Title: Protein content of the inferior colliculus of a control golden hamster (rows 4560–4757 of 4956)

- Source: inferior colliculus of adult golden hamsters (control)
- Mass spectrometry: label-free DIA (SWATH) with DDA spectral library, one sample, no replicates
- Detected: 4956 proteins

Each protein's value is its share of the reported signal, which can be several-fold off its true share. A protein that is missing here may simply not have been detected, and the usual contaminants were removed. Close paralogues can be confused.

- Conserved oligomeric Golgi complex subunit 2 (Cog2)  0.76 ppm
- A0A1U8CU03  0.75 ppm
- A0A1U7Q7D4  0.75 ppm
- A0A3Q0CC42  0.75 ppm
- DNA excision repair protein ERCC-1 (Ercc1)  0.75 ppm
- A0A3Q0CUH4  0.74 ppm
- Semaphorin-4B (Sema4b)  0.74 ppm
- Copine-9 (Cpne9)  0.74 ppm
- Methionine--tRNA ligase, mitochondrial (Mars2)  0.74 ppm
- LOW QUALITY PROTEIN: bromodomain-containing protein 4 (Brd4)  0.74 ppm
- Zinc finger SWIM domain-containing protein 8 isoform X3 (Zswim8)  0.74 ppm
- A0A3Q0DBQ7  0.73 ppm
- A0A3Q0D211  0.73 ppm
- Regulator of G-protein signaling 8 (Rgs8)  0.72 ppm
- A0A3Q0D170  0.72 ppm
- A0A1U7QG56  0.72 ppm
- A0A1U7QWH4  0.72 ppm
- Receptor protein-tyrosine kinase (Erbb4)  0.72 ppm
- Oxysterol-binding protein (Osbpl10)  0.72 ppm
- ATP-dependent RNA helicase DHX29 (Dhx29)  0.72 ppm
- A0A3Q0DAB1  0.71 ppm
- Gamma-aminobutyric acid receptor subunit alpha-3 isoform X1 (Gabra3)  0.71 ppm
- Tubby-like protein (Tub)  0.71 ppm
- Probable E3 ubiquitin-protein ligase IRF2BPL (Irf2bpl)  0.71 ppm
- Synaptotagmin-17 (Syt17)  0.71 ppm
- Conserved oligomeric Golgi complex subunit 1 (Cog1)  0.71 ppm
- A0A3Q0D6R6  0.71 ppm
- Tumor necrosis factor receptor superfamily member 21 (Tnfrsf21)  0.71 ppm
- Oxysterol-binding protein (Osbpl9)  0.69 ppm
- Cx9C motif-containing protein 4 (Cmc4)  0.69 ppm
- Kelch-like ECH-associated protein 1 (Keap1)  0.69 ppm
- A0A3Q0CGF8  0.69 ppm
- mRNA m(6)A methyltransferase (Mettl3)  0.69 ppm
- Beta-catenin-like protein 1 (Ctnnbl1)  0.69 ppm
- Nocturnin (Noct)  0.68 ppm
- A0A1U7R7B7  0.68 ppm
- A0A3Q0CRF8  0.68 ppm
- Voltage-gated inwardly rectifying potassium channel KCNH2 (Kcnh2)  0.68 ppm
- A0A3Q0D4V6  0.67 ppm
- Exosome complex exonuclease RRP44 (Dis3)  0.67 ppm
- Protein SAAL1 (Saal1)  0.67 ppm
- A0A3Q0CFH2  0.67 ppm
- Protein canopy homolog 3 (Cnpy3)  0.67 ppm
- Amphoterin-induced protein 1 (Amigo1)  0.66 ppm
- Nuclear factor 1 (Nfia)  0.66 ppm
- Rhomboid-related protein 1 (Rhbdl1)  0.66 ppm
- Large ribosomal subunit protein uL11m (Mrpl11)  0.66 ppm
- Protein LSM14 homolog B isoform X4 (Lsm14b)  0.66 ppm
- A0A1U8BM88  0.65 ppm
- Biogenesis of lysosome-related organelles complex 1 subunit 1 (Bloc1s1)  0.65 ppm
- 5'-nucleotidase (Nt5e)  0.65 ppm
- Cathepsin F (Ctsf)  0.64 ppm
- small monomeric GTPase (Rab26)  0.64 ppm
- Ubiquitin-related modifier 1 (Urm1)  0.64 ppm
- Guanine nucleotide-binding protein-like 3 (Gnl3)  0.64 ppm
- Friend virus susceptibility protein 1 isoform X2 (CUNH19orf48)  0.64 ppm
- A0A3Q0CN51  0.64 ppm
- A0A3Q0D855  0.63 ppm
- E3 ubiquitin protein ligase (Rnf20)  0.63 ppm
- A0A1U8CDW1  0.63 ppm
- Phosphatidylinositol 4-kinase beta (Pi4kb)  0.63 ppm
- G protein-coupled receptor kinase (Grk6)  0.63 ppm
- A0A3Q0CE95  0.63 ppm
- A0A1U8CLQ4  0.63 ppm
- A0A1U8CQ79  0.63 ppm
- Pre-mRNA-splicing factor SYF1 (Xab2)  0.62 ppm
- A0A1U7RII0  0.62 ppm
- DNA sliding clamp PCNA (Pcna)  0.61 ppm
- A0A3Q0CSE5  0.61 ppm
- A0A3Q0DBG8  0.6 ppm
- phosphatidate phosphatase (Lpin1)  0.6 ppm
- phosphorylase kinase (Phkg2)  0.6 ppm
- A0A1U7RK86  0.6 ppm
- RNA helicase (Ddx20)  0.6 ppm
- Interferon regulatory factor 3 isoform X2 (Irf3)  0.6 ppm
- Paraoxonase (Pon1)  0.6 ppm
- A0A1U7RA33  0.6 ppm
- Plexin-A3 isoform X2 (Plxna3)  0.6 ppm
- A0A3Q0DAI9  0.6 ppm
- non-specific serine/threonine protein kinase (Mapkapk3)  0.6 ppm
- Protein CLEC16A isoform X6 (Clec16a)  0.59 ppm
- Coiled-coil-helix-coiled-coil-helix domain-containing protein 10, mitochondrial (Chchd10)  0.59 ppm
- 3-keto-steroid reductase/17-beta-hydroxysteroid dehydrogenase 7 (Hsd17b7)  0.59 ppm
- Tumor necrosis factor receptor type 1-associated DEATH domain protein (Tradd)  0.59 ppm
- CREB-regulated transcription coactivator 1 isoform X1 (Crtc1)  0.59 ppm
- A0A1U8CJL7  0.59 ppm
- Rap guanine nucleotide exchange factor 3 (Rapgef3)  0.59 ppm
- A0A3Q0CIU0  0.58 ppm
- Ubiquitin carboxyl-terminal hydrolase (Usp30)  0.58 ppm
- Myocyte-specific enhancer factor 2D isoform X1 (Mef2d)  0.58 ppm
- Fatty acid 2-hydroxylase (Fa2h)  0.58 ppm
- A0A3Q0CK08  0.58 ppm
- Protein FAM131B isoform X1 (Fam131b)  0.58 ppm
- SPATS2-like protein (Spats2l)  0.58 ppm
- Serine/threonine-protein phosphatase 2A 65 kDa regulatory subunit A beta isoform isoform X7 (Ppp2r1b)  0.57 ppm
- A0A3Q0CE43  0.57 ppm
- A0A1U7RHG0  0.57 ppm
- A0A3Q0CUG4  0.57 ppm
- Dynein axonemal assembly factor 10 (Dnaaf10)  0.56 ppm
- A0A1U7Q634  0.56 ppm
- A0A3Q0D676  0.56 ppm
- A0A3Q0CK84  0.56 ppm
- Coiled-coil domain-containing protein 90B, mitochondrial (Ccdc90b)  0.56 ppm
- A0A3Q0DBM7  0.56 ppm
- A0A3Q0CVW2  0.56 ppm
- Purine nucleoside phosphorylase LACC1 (Lacc1)  0.55 ppm
- Nuclear RNA export factor 1 (Nxf1)  0.55 ppm
- Receptor-type tyrosine-protein phosphatase gamma (Ptprg)  0.55 ppm
- Beta-sarcoglycan (Sgcb)  0.55 ppm
- A0A1U7QX86  0.55 ppm
- A0A3Q0CLF7  0.55 ppm
- Heat shock protein beta-8 (Hspb8)  0.55 ppm
- Zinc finger FYVE domain-containing protein (Zfyve16)  0.55 ppm
- Nonsense-mediated mRNA decay factor (Smg5)  0.54 ppm
- A0A1U7QKK7  0.54 ppm
- Calmegin (Clgn)  0.54 ppm
- Serine/threonine-protein kinase (Prkd1)  0.54 ppm
- Transducin beta-like protein 2 (Tbl2)  0.54 ppm
- A0A1U8BQ52  0.54 ppm
- Colorectal mutant cancer protein isoform X4 (Mcc)  0.54 ppm
- E2 ubiquitin-conjugating enzyme (Ube2r2)  0.54 ppm
- FHF complex subunit HOOK-interacting protein 1B (Fam160a2)  0.53 ppm
- Coiled-coil domain-containing protein 141 (Ccdc141)  0.53 ppm
- A0A3Q0CEK9  0.53 ppm
- Tax1-binding protein 3 (Tax1bp3)  0.52 ppm
- Armadillo-like helical domain-containing protein 3 isoform X1 (Armh3)  0.52 ppm
- Uridine-cytidine kinase (Uckl1)  0.52 ppm
- Cation-transporting ATPase (Atp13a5)  0.52 ppm
- A0A3Q0CNB1  0.52 ppm
- Leucine-rich repeat LGI family member 4 isoform X1 (Lgi4)  0.52 ppm
- Ankycorbin isoform X2 (Rai14)  0.52 ppm
- Protocadherin-16 (Dchs1)  0.52 ppm
- A0A3Q0CZR3  0.52 ppm
- Phosphatidylinositol 3,4,5-trisphosphate 5-phosphatase 2 (Inppl1)  0.52 ppm
- Ubiquitin-conjugating enzyme E2 G2 (Ube2g2)  0.51 ppm
- Prepronociceptin isoform X2 (Pnoc)  0.51 ppm
- AP-3 complex subunit sigma-2 isoform X1 (LOC101825589)  0.51 ppm
- VPS10 domain-containing receptor SorCS1 (Sorcs1)  0.5 ppm
- A0A3Q0DD61  0.5 ppm
- A0A3Q0C991  0.5 ppm
- A0A3Q0D2Z8  0.5 ppm
- StAR-related lipid transfer protein 5 (Stard5)  0.49 ppm
- A0A1U7RK23  0.49 ppm
- Cannabinoid receptor 1 (Cnr1)  0.49 ppm
- non-specific serine/threonine protein kinase (Ksr2)  0.49 ppm
- A0A3Q0DEJ5  0.49 ppm
- Coiled-coil domain containing 92B isoform X1 (Ccdc92b)  0.49 ppm
- Angio-associated migratory cell protein (LOC101829957)  0.49 ppm
- TRPM8 channel-associated factor 1 isoform X2 (LOC101830101)  0.49 ppm
- A0A3Q0CK30  0.49 ppm
- AT-hook DNA-binding motif-containing protein 1 (Ahdc1)  0.49 ppm
- A0A3Q0C9G6  0.49 ppm
- A0A3Q0D827  0.48 ppm
- Kinesin light chain (Klc3)  0.48 ppm
- Leucine-rich repeat and fibronectin type-III domain-containing protein 5 (Lrfn5)  0.48 ppm
- A0A3Q0CUN2  0.48 ppm
- A0A3Q0D595  0.48 ppm
- Sorting nexin-8 (Snx8)  0.48 ppm
- Methylenetetrahydrofolate reductase (Mthfr)  0.48 ppm
- A0A3Q0CNF6  0.48 ppm
- A0A3Q0CH07  0.48 ppm
- A0A3Q0CF38  0.48 ppm
- Large ribosomal subunit protein uL30m (Mrpl30)  0.48 ppm
- A0A3Q0D553  0.48 ppm
- Ferroptosis suppressor protein 1 (Aifm2)  0.48 ppm
- Uncharacterized protein C1orf198 homolog isoform X1 (CUNH1orf198)  0.47 ppm
- A0A1U7R5V3  0.47 ppm
- Serine protease HTRA1 (HtrA1)  0.47 ppm
- A0A3Q0CNP4  0.47 ppm
- A0A3Q0D0G2  0.47 ppm
- Nestin (Nes)  0.47 ppm
- LOW QUALITY PROTEIN: copine-7 (Cpne7)  0.47 ppm
- A0A3Q0CJ02  0.46 ppm
- SWI/SNF-related matrix-associated actin-dependent regulator of chromatin subfamily D member 1 (Smarcd1)  0.46 ppm
- Pantothenate kinase 3 (Pank3)  0.46 ppm
- LHFPL tetraspan subfamily member 4 protein (Lhfpl4)  0.46 ppm
- Transcriptional repressor p66-beta isoform X1 (Gatad2b)  0.46 ppm
- CUE domain-containing protein 1 (Cuedc1)  0.45 ppm
- Ceramide transfer protein (Cert1)  0.45 ppm
- Glycerophosphodiester phosphodiesterase domain-containing protein 5 isoform X2 (Gdpd5)  0.45 ppm
- MOB kinase activator 1B (Mob1b)  0.45 ppm
- Cilia- and flagella-associated protein 20 (Cfap20)  0.45 ppm
- Peptidylprolyl isomerase domain and WD repeat-containing protein 1 (Ppwd1)  0.45 ppm
- A0A1U7QUR7  0.45 ppm
- A0A3Q0CZY0  0.44 ppm
- Amino acid transporter (Slc1a5)  0.44 ppm
- KN motif and ankyrin repeat domain-containing protein 3 isoform X3 (Kank3)  0.44 ppm
- A0A3Q0DDE9  0.44 ppm
- A0A3Q0DE10  0.44 ppm
- Leucine-rich repeat neuronal protein 1 (Lrrn1)  0.43 ppm
- Centriolar satellite-associated tubulin polyglutamylase complex regulator 1 (CUNH11orf49)  0.43 ppm
- A0A3Q0D428  0.43 ppm
- Kin of IRRE-like protein 3 isoform X2 (Kirrel3)  0.43 ppm
- A0A1U8CHF9  0.43 ppm
- A0A1U7RF20  0.42 ppm
- Emerin (Emd)  0.42 ppm
- Protein PML (Pml)  0.42 ppm
- A0A1U8D3K7  0.42 ppm